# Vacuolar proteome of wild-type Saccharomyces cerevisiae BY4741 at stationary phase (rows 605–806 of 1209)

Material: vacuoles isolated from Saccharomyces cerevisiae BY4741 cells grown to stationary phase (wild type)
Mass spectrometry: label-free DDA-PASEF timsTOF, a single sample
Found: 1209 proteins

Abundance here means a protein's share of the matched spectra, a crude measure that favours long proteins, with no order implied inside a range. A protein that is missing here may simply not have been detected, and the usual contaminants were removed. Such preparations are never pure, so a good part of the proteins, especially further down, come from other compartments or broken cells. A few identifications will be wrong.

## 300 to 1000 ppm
gene	protein name	known location
ABF2	ARS-binding factor 2, mitochondrial	mitochondrion and nucleus
ACS2	Acetyl-coenzyme A synthetase 2	cytoplasm and nucleus
AIM17	Probable oxidoreductase AIM17	mitochondrion
ALG2	Alpha-1,3/1,6-mannosyltransferase ALG2	endoplasmic reticulum
ARC1	tRNA-aminoacylation cofactor ARC1	cytoplasm
ARF3	ADP-ribosylation factor 3	Golgi
ARG7	Arginine biosynthesis bifunctional protein ArgJ, mitochondrial	mitochondrion
ARO3	Phospho-2-dehydro-3-deoxyheptonate aldolase, phenylalanine-inhibited	
ASN1	Asparagine synthetase [glutamine-hydrolyzing] 1	
AST1	Protein AST1	cell membrane and membrane raft
AST2	Protein AST2	
ATG15	Putative lipase ATG15	endosome and multivesicular body membrane
ATG26	Sterol 3-beta-glucosyltransferase	cytoplasm and membrane
AVT1	Vacuolar amino acid transporter 1	vacuole
BAT2	Branched-chain-amino-acid aminotransferase, cytosolic	cytoplasm
BFR1	Nuclear segregation protein BFR1	
BMH2	Protein BMH2	cytoplasm and nucleus
BRX1	Ribosome biogenesis protein BRX1	nucleus and nucleolus
CAR1	Arginase	
CBF5	H/ACA ribonucleoprotein complex subunit CBF5	nucleus and nucleolus
CDC10	Cell division control protein 10	membrane and bud neck
CDC11	Cell division control protein 11	membrane and bud neck
CHO2	Phosphatidylethanolamine N-methyltransferase	endoplasmic reticulum
CIT2	Citrate synthase, peroxisomal	cytoplasm and peroxisome
CKA1	Casein kinase II subunit alpha	
COF1	Cofilin	cytoplasm and cytoskeleton
CPR3	Peptidyl-prolyl cis-trans isomerase C, mitochondrial	mitochondrion
CSC1	Calcium permeable stress-gated cation channel 1	membrane
CST26	2-acyl-1-lysophosphatidylinositol acyltransferase	lipid droplet
CYB2	L-lactate dehydrogenase (cytochrome)	mitochondrion
CYC7	Cytochrome c isoform 2	mitochondrion
DCS2	Inactive diphosphatase DCS2	cytoplasm and perinuclear region
DID2	Vacuolar protein-sorting-associated protein 46	endosome membrane and endomembrane system
DSC3	DSC E3 ubiquitin ligase complex subunit 3	endoplasmic reticulum
DSL1	Protein transport protein DSL1	endoplasmic reticulum
DUF1	DUB-associated factor 1	cytoplasm
EFB1	Elongation factor 1-beta	
EMC4	ER membrane protein complex subunit 4	endoplasmic reticulum
ERG11	Lanosterol 14-alpha demethylase CYP51	endoplasmic reticulum
ERG13	Hydroxymethylglutaryl-CoA synthase	
ERG2	C-8 sterol isomerase ERG2	endoplasmic reticulum
ERG26	Sterol-4-alpha-carboxylate 3-dehydrogenase ERG26, decarboxylating	endoplasmic reticulum
FRD1	Fumarate reductase 1	cytoplasm
FRE8	Probable ferric reductase transmembrane component 8	membrane
FSH1	Family of serine hydrolases 1	cytoplasm and nucleus
GAS5	1,3-beta-glucanosyltransferase GAS5	secreted and cell wall
GCV2	Glycine dehydrogenase (decarboxylating), mitochondrial	mitochondrion
GET2	Golgi to ER traffic protein 2	endoplasmic reticulum and Golgi
GLC3	1,4-alpha-glucan-branching enzyme	cytoplasm
GOS1	Golgi SNAP receptor complex member 1	Golgi
GPA1	Guanine nucleotide-binding protein alpha-1 subunit	cell membrane and endosome membrane
GPD1	Glycerol-3-phosphate dehydrogenase [NAD(+)] 1	cytoplasm and peroxisome
GPI13	GPI ethanolamine phosphate transferase 3	endoplasmic reticulum
GPI17	GPI transamidase component GPI17	endoplasmic reticulum
GRX4	Monothiol glutaredoxin-4	
GSY2	Glycogen [starch] synthase isoform 2	cytoplasm and cytosol
HIS1	ATP phosphoribosyltransferase	cytoplasm
HMO1	High mobility group protein 1	nucleus and nucleolus
HOC1	Putative glycosyltransferase HOC1	Golgi
HPT1	Hypoxanthine-guanine phosphoribosyltransferase	cytoplasm and nucleus
HRI1	Protein HRI1	cytoplasm and nucleus
HSV2	SVP1-like protein 2	endosome membrane and prevacuolar compartment membrane
HXT4	Low-affinity glucose transporter HXT4	cell membrane
IDH2	Isocitrate dehydrogenase [NAD] subunit 2, mitochondrial	mitochondrion
ISW1	ISWI chromatin-remodeling complex ATPase ISW1	nucleus
JEM1	DnaJ-like chaperone JEM1	endoplasmic reticulum and nucleus
KGD2	Dihydrolipoyllysine-residue succinyltransferase component of 2-oxoglutarate dehydrogenase complex, mitochondrial	mitochondrion
KIN1	Serine/threonine protein kinase KIN1	cytoplasm and cell membrane
KRE33	RNA cytidine acetyltransferase	nucleus and nucleolus
KRS1	Lysine--tRNA ligase, cytoplasmic	cytoplasm
KTR3	Probable mannosyltransferase KTR3	membrane
LEU4	2-isopropylmalate synthase	cytoplasm and mitochondrion
LST4	Protein LST4	
MAE1	NAD-dependent malic enzyme, mitochondrial	mitochondrion
MAM3	Protein MAM3	vacuole
MAS2	Mitochondrial-processing peptidase subunit alpha	mitochondrion
MDY2	Ubiquitin-like protein MDY2	cytoplasm and cytosol
MEX67	mRNA export factor MEX67	nucleus and cytoplasm
MIR1	Mitochondrial phosphate carrier protein	mitochondrion
MLP1	Protein MLP1	nucleus and nuclear pore complex
MLS1	Malate synthase 1	peroxisome
MNN11	Probable alpha-1,6-mannosyltransferase MNN11	Golgi
MNN9	Mannan polymerase complexes subunit MNN9	endoplasmic reticulum and Golgi
MPD2	Protein disulfide isomerase MPD2	endoplasmic reticulum
MPM1	Mitochondrial peculiar membrane protein 1	mitochondrion
MRP1	Small ribosomal subunit protein mS43	mitochondrion
MVD1	Diphosphomevalonate decarboxylase	
NAT3	N-terminal acetyltransferase B complex catalytic subunit NAT3	cytoplasm
NDC1	Nucleoporin NDC1	nucleus and nuclear pore complex
NDI1	Rotenone-insensitive NADH-ubiquinone oxidoreductase, mitochondrial	mitochondrion
NEW1	[NU+] prion formation protein 1	cytoplasm and nucleus
NFS1	Cysteine desulfurase, mitochondrial	mitochondrion
NFU1	NifU-like protein, mitochondrial	mitochondrion
NIF3	NGG1-interacting factor 3	mitochondrion
NNF2	Protein NNF2	endoplasmic reticulum
NPL4	Nuclear protein localization protein 4	cytoplasm and perinuclear region
NUM1	Nuclear migration protein NUM1	bud tip
NUP53	Nucleoporin NUP53	nucleus and nuclear pore complex
NUP57	Nucleoporin NUP57	nucleus and nuclear pore complex
NVJ1	Nucleus-vacuole junction protein 1	nucleus
NYV1	Vacuolar v-SNARE NYV1	vacuole
OSH2	Oxysterol-binding protein homolog 2	cell membrane and endoplasmic reticulum
OSH6	Oxysterol-binding protein homolog 6	cytoplasm and cell membrane
OST3	Dolichyl-diphosphooligosaccharide--protein glycosyltransferase subunit 3	endoplasmic reticulum
PBN1	Protein PBN1	endoplasmic reticulum
PBR1	Uncharacterized oxidoreductase YNL181W	endoplasmic reticulum
PCT1	Choline-phosphate cytidylyltransferase	membrane
PEX11	Peroxisomal membrane protein PMP27	peroxisome
PEX25	Peroxisomal membrane protein PEX25	peroxisome
PEX30	Peroxisomal membrane protein PEX30	peroxisome
PGA3	Plasma membrane-associated coenzyme Q6 reductase PGA3	cell membrane and endoplasmic reticulum
PGM1	Phosphoglucomutase 1	cytoplasm
PHM7	Phosphate metabolism protein 7	cell membrane
PHO86	Inorganic phosphate transporter PHO86	membrane
PIB2	Glutamine sensor PIB2	vacuole
PIM1	Lon protease homolog, mitochondrial	mitochondrion
PMI40	Mannose-6-phosphate isomerase	cytoplasm
PMT4	Dolichyl-phosphate-mannose--protein mannosyltransferase 4	endoplasmic reticulum
PRO2	Gamma-glutamyl phosphate reductase	
PTC7	Protein phosphatase 2C homolog 7, mitochondrial	mitochondrion
PXP1	2-hydroxyacyl-CoA lyase	cytoplasm and peroxisome
RAV2	Regulator of V-ATPase in vacuolar membrane protein 2	cytoplasm and early endosome membrane
RBL2	Tubulin-specific chaperone A	cytoplasm and cytoskeleton
REE1	Regulation of enolase protein 1	cytoplasm
RIP1	Cytochrome b-c1 complex subunit Rieske, mitochondrial	mitochondrion
RLP7	Ribosome biogenesis protein RLP7	nucleus and nucleolus
RPA135	DNA-directed RNA polymerase I subunit RPA135	nucleus and nucleolus
RPB2	DNA-directed RNA polymerase II subunit RPB2	nucleus
RPC40	DNA-directed RNA polymerases I and III subunit RPAC1	nucleus and nucleolus
RPD3	Histone deacetylase RPD3	cytoplasm and nucleus
RPL10	Large ribosomal subunit protein uL16	cytoplasm
RPL12A	Large ribosomal subunit protein uL11A	cytoplasm
RPL13A	Large ribosomal subunit protein eL13A	cytoplasm
RPL16A	Large ribosomal subunit protein uL13A	cytoplasm
RPL18B	Large ribosomal subunit protein eL18B	cytoplasm
RPL19A	Large ribosomal subunit protein eL19A	cytoplasm
RPL26A	Large ribosomal subunit protein uL24A	cytoplasm
RPL5	Large ribosomal subunit protein uL18	cytoplasm and nucleus
RPN7	26S proteasome regulatory subunit RPN7	nucleus
RPN9	26S proteasome regulatory subunit RPN9	
RPS10A	Small ribosomal subunit protein eS10A	cytoplasm
RPS13	Small ribosomal subunit protein uS15	cytoplasm
RPS21A	Small ribosomal subunit protein eS21A	cytoplasm
RPS7A	Small ribosomal subunit protein eS7A	cytoplasm and nucleus
RTC1	Restriction of telomere capping protein 1	vacuole
RVS161	Reduced viability upon starvation protein 161	cytoplasm and cytoskeleton
SAC6	Fimbrin	
SAM1	S-adenosylmethionine synthase 1	
SBA1	Co-chaperone protein SBA1	
SCW4	Probable family 17 glucosidase SCW4	secreted and cell wall
SDH2	Succinate dehydrogenase [ubiquinone] iron-sulfur subunit, mitochondrial	mitochondrion
SEC14	SEC14 cytosolic factor	Golgi and cytoplasm
SEC20	Protein transport protein SEC20	endoplasmic reticulum
SEC27	Coatomer subunit beta'	cytoplasm and Golgi
SEC72	Translocation protein SEC72	cytoplasm
SFT2	Protein transport protein SFT2	Golgi
SGT2	Small glutamine-rich tetratricopeptide repeat-containing protein 2	cytoplasm
SHS1	Seventh homolog of septin 1	membrane and bud neck
SLA1	Actin cytoskeleton-regulatory complex protein SLA1	nucleus and cell membrane
SLM4	Protein SLM4	vacuole
SNF7	Vacuolar-sorting protein SNF7	cytoplasm and endosome membrane
SPC3	Signal peptidase complex subunit 3	endoplasmic reticulum
SPT6	Transcription elongation factor SPT6	nucleus and chromosome
SRP101	Signal recognition particle receptor subunit alpha homolog	endoplasmic reticulum
SSH1	Sec sixty-one protein homolog	endoplasmic reticulum
SSM4	ERAD-associated E3 ubiquitin-protein ligase DOA10	endoplasmic reticulum and nucleus
SSO1	Protein SSO1	membrane
STM1	Suppressor protein STM1	cytoplasm and nucleus
SUI2	Eukaryotic translation initiation factor 2 subunit alpha	cytoplasm and cytosol
TAF14	Transcription initiation factor TFIID subunit 14	nucleus
TAO3	Cell morphogenesis protein PAG1	
TED1	Protein TED1	endoplasmic reticulum
TEF4	Elongation factor 1-gamma 2	cytoplasm
TIM44	Mitochondrial import inner membrane translocase subunit TIM44	mitochondrion
TIP20	Protein transport protein TIP20	endoplasmic reticulum
TPM2	Tropomyosin-2	cytoplasm and cytoskeleton
TPO1	Polyamine transporter 1	cell membrane
TPO3	Polyamine transporter 3	cell membrane
TPS1	Alpha,alpha-trehalose-phosphate synthase [UDP-forming] 56 kDa subunit	cytoplasm
TSC10	3-ketodihydrosphingosine reductase TSC10	endoplasmic reticulum
TUB2	Tubulin beta chain	cytoplasm and cytoskeleton
TUP1	General transcriptional corepressor TUP1	nucleus
UBP1	Ubiquitin carboxyl-terminal hydrolase 1	
UBP6	Ubiquitin carboxyl-terminal hydrolase 6	
VLD1	Vacuole localized DSC protein 1	vacuole
VTI1	t-SNARE VTI1	prevacuolar compartment membrane and Golgi
YBR241C	Probable metabolite transport protein YBR241C	vacuole
YCK2	Casein kinase I homolog 2	cell membrane
YCP4	Flavoprotein-like protein YCP4	cytoplasm and membrane raft
YDL124W	NADPH-dependent alpha-keto amide reductase	cytoplasm and nucleus
YHR020W	Putative proline--tRNA ligase YHR020W	
YLR001C	FAS1 domain-containing protein YLR001C	vacuole
YLR179C	Uncharacterized protein YLR179C	
YLR225C	Uncharacterized SVF1-like protein YLR225C	cytoplasm
YML020W	Uncharacterized protein YML020W	
YMR099C	Glucose-6-phosphate 1-epimerase	
YMR209C	Uncharacterized protein YMR209C	membrane
YNL134C	Uncharacterized protein YNL134C	
YPT10	GTP-binding protein YPT10	cell membrane and vesicle
YSP3	Subtilisin-like protease 3	
ZTA1	Probable quinone oxidoreductase	
ZWF1	Glucose-6-phosphate 1-dehydrogenase	